**vma8 – V-type proton ATPase subunit D, Schizosaccharomyces pombe**

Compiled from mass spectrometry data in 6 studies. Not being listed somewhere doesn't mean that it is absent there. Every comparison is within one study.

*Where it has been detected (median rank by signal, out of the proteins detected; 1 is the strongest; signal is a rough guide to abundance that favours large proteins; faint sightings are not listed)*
  cultured cells — #890 of 2400 (4 studies, 500 to 1100)

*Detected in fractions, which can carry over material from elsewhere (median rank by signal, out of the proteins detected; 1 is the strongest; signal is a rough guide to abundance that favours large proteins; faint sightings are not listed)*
  cultured cells, culture medium — #210 of 2800 (1 study)

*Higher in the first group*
  Schizosaccharomyces pombe whole-cell lysates | phosphate-free medium for 8 h vs before starvation | 1.4-fold
  Schizosaccharomyces pombe whole-cell lysates | phosphate-free medium for 12 h vs before starvation | 1.6-fold
  Schizosaccharomyces pombe whole-cell lysates | phosphate-free medium for 24 h vs before starvation | 1.8-fold